Title: Arabidopsis thaliana KIN13B Kinesin-like protein KIN-13B

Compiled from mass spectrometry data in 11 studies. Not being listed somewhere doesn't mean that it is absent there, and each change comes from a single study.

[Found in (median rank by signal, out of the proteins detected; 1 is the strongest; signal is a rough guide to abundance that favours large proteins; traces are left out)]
- root  rank 3800 of 7800 (2 studies, 3600 to 4000)
- seedling  rank 3700 of 6100 (5 studies, 1600 to 4300)
- cell suspension culture  rank 3400 of 4800 (1 study)
- whole plant  rank 5500 of 10000 (1 study)

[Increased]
- 150 mM NaCl for 2 days vs untreated, in Col-0 — seedlings of Arabidopsis thaliana Col-0 — 1.7x (n=3)
- nitrogen starvation vs control with nitrogen, in atg5 knockout — Arabidopsis thaliana plants — 4.5x (n=4)

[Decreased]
- nitrogen starvation vs control with nitrogen — Arabidopsis thaliana Col-0 plants — 2.2x (n=4)